## Emc7 Endoplasmic reticulum membrane protein complex subunit 7, Mus musculus (entries 1 to 154 of 308)

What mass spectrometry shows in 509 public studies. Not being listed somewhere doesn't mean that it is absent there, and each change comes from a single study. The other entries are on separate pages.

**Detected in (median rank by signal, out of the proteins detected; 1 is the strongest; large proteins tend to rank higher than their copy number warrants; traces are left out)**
- MIN6 cells — #80 of 8300 (1 study)
- cerebral microvessels — #260 of 2300 (1 study)
- liver-recruited macrophages — #510 of 4600 (1 study)
- intestinal crypts — #630 of 3800 (2 studies, 500 to 750)
- GT1-7 cells — #750 of 3700 (1 study)
- adipose tissue — #1000 of 6500 (1 study)
- J774A.1 cells — #1000 of 5900 (1 study)
- cultured microglia — #1300 of 7000 (1 study)
- inhibitory forebrain neurons — #1000 of 3800 (1 study)
- kidney tubules — #1300 of 6100 (2 studies)
- Neuro-2a cells — #1200 of 5200 (4 studies, 590 to 2000)
- cancer-associated fibroblasts — #1300 of 5500 (1 study)
- visceral adipose tissue — #1600 of 8700 (1 study)
- gonadal white adipose tissue — #560 of 1000 (1 study)
- subcutaneous adipose tissue — #1600 of 8700 (1 study)
- pancreatic cancer cells — #1500 of 7100 (1 study)
- cardiomyocytes — #1400 of 5800 (2 studies, 1300 to 1400)
- hematopoietic progenitor cells — #1500 of 6600 (1 study)
- pancreas — #1600 of 7400 (2 studies)
- forebrain excitatory neurons — #1300 of 4700 (1 study)
- hepatocytes — #1400 of 5300 (4 studies, 720 to 2700)
- BMA3.1A7 cells — #1400 of 5500 (1 study)
- dorsal root ganglion — #1800 of 8800 (2 studies, 1600 to 2000)
- BV-2 cells — #1500 of 6200 (3 studies, 1500 to 2400)
- astrocytes — #1600 of 6800 (2 studies, 1300 to 2000)
- hippocampal neurons — #1700 of 7300 (2 studies, 1200 to 2200)
- muscle-tendon junction — #1200 of 3400 (1 study)
- Pfa1 embryonic fibroblasts — #890 of 1900 (1 study)
- gonadal white adipocytes — #1800 of 7600 (1 study)
- gonadal adipose tissue — #1600 of 6400 (1 study)
- RAW264.7 cells — #1400 of 4900 (5 studies, 370 to 2300)
- brain endothelial cells — #1500 of 4900 (4 studies, 1400 to 1500)
- mixed forebrain culture — #1200 of 3300 (1 study)
- MH22a cells — #1700 of 6300 (1 study)
- kidney glomerulus — #2000 of 8800 (1 study)
- cortical cultures — #1400 of 4200 (1 study)
- MEF cells — #1500 of 5100 (1 study)
- Purkinje cells — #1100 of 2600 (1 study)
- IMG microglial cells — #1900 of 7700 (2 studies, 1800 to 2000)
- quadriceps muscle — #1400 of 3700 (2 studies, 1000 to 1700)
- small intestine — #1900 of 6900 (1 study)
- gastric epithelial cells — #1500 of 4400 (1 study)
- T cells — #1900 of 6800 (2 studies)
- colon epithelium (Mus musculus with Citrobacter rodentium) — #1800 of 6300 (1 study)
- forebrain — #2000 of 7600 (1 study)
- gastrocnemius muscle — #1500 of 4100 (3 studies, 960 to 1800)
- immortalized bone marrow-derived macrophages — #1600 of 5100 (3 studies, 1300 to 3500)
- granulosa cells — #1300 of 3200 (1 study)
- lymph node fibroblastic reticular cells — #1200 of 2800 (1 study)
- lineage-negative bone marrow cells — #1500 of 4000 (1 study)
- glomerulus — #1700 of 5100 (4 studies, 800 to 3900)
- brown adipose tissue — #1600 of 4600 (9 studies, middle half 1400 to 1700)
- superior mesenteric artery — #1200 of 2400 (1 study)
- primary hepatocytes — #1700 of 4900 (2 studies, 1400 to 1900)
- immortalized macrophages — #1700 of 4900 (1 study)
- tibialis anterior muscle — #1200 of 2500 (2 studies, 1100 to 1300)
- bone marrow-derived macrophages — #1900 of 6100 (9 studies, middle half 1700 to 2200)
- cortical cultures (Mus musculus with Human alphaherpesvirus 1) — #1600 of 4100 (1 study)
- skeletal muscle fibers — #1100 of 1800 (1 study)
- epididymal white adipose tissue — #1800 of 5500 (4 studies, 1600 to 3800)
- soleus muscle — #1700 of 4900 (4 studies, 1600 to 2000)
- spinal cord neural stem cells — #1800 of 5400 (1 study)
- tendon — #1500 of 3600 (1 study)
- tenocytes — #2000 of 6200 (1 study)
- small cell lung cancer cells — #1900 of 5700 (1 study)
- spinal cord macrophages — #2300 of 8400 (1 study)
- glomeruli — #2500 of 9700 (1 study)
- alveolar macrophages — #1600 of 4000 (1 study)
- embryonic fibroblasts — #1900 of 5500 (23 studies, middle half 1600 to 2100)
- hepatoma cells — #2400 of 8600 (1 study)
- mini-oocytes — #2000 of 6000 (1 study)
- primary myoblasts — #1800 of 5000 (2 studies, 1700 to 1900)
- pericytes — #1800 of 5000 (1 study)
- microglia — #2000 of 6000 (9 studies, middle half 1700 to 2300)
- preosteoclasts — #1900 of 5600 (1 study)
- macrophages — #1900 of 5500 (2 studies, 1400 to 2500)
- Paneth cells (Mus musculus with Salmonella enterica) — #1800 of 4600 (1 study)
- small intestine epithelium — #1700 of 4200 (2 studies, 1500 to 1900)
- natural killer cells — #1800 of 4600 (2 studies, 1400 to 2100)
- liver — #1900 of 5100 (70 studies, middle half 1600 to 2500)
- kidney — #2000 of 5700 (19 studies, middle half 1500 to 2300)
- spermatocytes — #2200 of 7000 (1 study)
- Paneth cells — #1800 of 4600 (1 study)
- podocytes — #2000 of 5500 (2 studies, 1900 to 2100)
- testis — #2300 of 7200 (5 studies, 1000 to 5300)
- NCU10K cells — #1600 of 3600 (1 study)
- cerebellum — #2200 of 6300 (6 studies, 1800 to 3100)
- stomach — #2400 of 7700 (3 studies, 2300 to 3600)
- Hoxb8 progenitor cells — #1900 of 4800 (1 study)
- osteoclasts — #1600 of 3400 (1 study)
- AML12 cells — #2100 of 5600 (2 studies, 1800 to 2300)
- Hoxb8-derived macrophages — #2000 of 5100 (2 studies, 1600 to 2400)
- Y1 cells — #1600 of 3400 (1 study)
- intestinal organoids — #2000 of 5300 (2 studies, 1900 to 2200)
- skeletal muscle — #1700 of 3700 (11 studies, middle half 1400 to 2200)
- heart left ventricle — #2000 of 5000 (3 studies, 2000 to 2900)
- ovary — #2400 of 6900 (2 studies, 1300 to 3400)
- colon — #2600 of 8200 (4 studies, 1700 to 2900)
- lung — #2300 of 6500 (12 studies, middle half 2100 to 2900)
- aortic root — #1400 of 2400 (1 study)
- LM3 cells — #2200 of 5800 (1 study)
- lung fibroblasts — #2400 of 7100 (1 study)
- pluripotent stem cells — #2400 of 7000 (1 study)
- intestinal epithelial cells — #2500 of 7300 (1 study)
- paw skin — #2400 of 6900 (2 studies, 2300 to 2500)
- γδT17 cells — #2300 of 6100 (1 study)
- intestine — #2600 of 7800 (2 studies, 1800 to 3400)
- liver sinusoidal endothelial cells — #2400 of 6500 (1 study)
- embryonic cerebral cortex — #2300 of 6200 (2 studies, 2300 to 2400)
- MPC3 cells — #1500 of 2500 (1 study)
- bone marrow-derived dendritic cells — #1700 of 3200 (1 study)
- NIH-3T3 cells — #2200 of 5300 (6 studies, 990 to 3800)
- cortical neurons — #2300 of 5800 (6 studies, 1600 to 3200)
- E0771 cells — #2300 of 6000 (1 study)
- brainstem — #2100 of 5000 (2 studies, 1700 to 2600)
- Hoxb8-derived neutrophils — #1900 of 3900 (1 study)
- primary neurons — #2900 of 9200 (1 study)
- thoracic aorta — #2700 of 7900 (1 study)
- neural retina — #2400 of 6200 (2 studies, 2100 to 2700)
- calvarial osteoblasts — #2100 of 4800 (1 study)
- KP-1 cells — #1900 of 3600 (1 study)
- bone marrow — #2700 of 7600 (2 studies)
- cardiac outflow tract — #2500 of 6200 (1 study)
- fibroblasts — #2500 of 6400 (2 studies)
- subcutaneous white adipose tissue — #2400 of 6100 (3 studies, 2100 to 3300)
- aorta — #2000 of 4000 (2 studies, 1700 to 2300)
- full-grown oocytes — #2000 of 4200 (1 study)
- C2C12 myotubes — #1900 of 3800 (3 studies, 880 to 2100)
- Hepa 1-6 cells — #2800 of 7800 (1 study)
- pancreatic islets — #2700 of 7200 (4 studies, 2500 to 3800)
- heart — #2200 of 4700 (17 studies, middle half 2000 to 2500)
- CLU177 cells — #2100 of 4100 (1 study)
- C2C12 cells — #2500 of 6100 (2 studies)
- MutuDC cells — #2600 of 6400 (1 study)
- KPK cells — #2000 of 3700 (1 study)
- CD8+ T cells — #2700 of 6700 (11 studies, middle half 1800 to 3200)
- muscle stem cells — #2500 of 5900 (2 studies, 2300 to 2800)
- pancreatic epithelial cells — #2400 of 5400 (1 study)
- NSC-34 cells — #2600 of 6300 (1 study)
- forepaw — #2000 of 3500 (1 study)
- submandibular gland — #2100 of 3900 (1 study)
- thymus — #3000 of 7800 (3 studies, 2400 to 3400)
- CGR8 cells — #2600 of 6000 (1 study)
- cytotoxic T cells — #2700 of 6600 (5 studies, 2200 to 3400)
- lung tumor — #2400 of 5000 (2 studies, 1800 to 2900)
- 3T3-L1 adipocytes — #1800 of 3000 (1 study)
- T-cell blasts — #2200 of 4100 (1 study)
- CD4+ T cells — #2900 of 7100 (6 studies, 2100 to 3200)
- lymph node T cells — #2900 of 7000 (1 study)
- spinal cord — #2500 of 5300 (2 studies, 1700 to 3400)
- Pfa1 cells — #2200 of 4100 (1 study)
- bEnd.3 cells — #2500 of 5300 (2 studies, 2400 to 2600)
- Ba/F3 cells — #2600 of 5300 (2 studies, 2200 to 2900)
- striatum — #2800 of 6500 (5 studies, 2600 to 4500)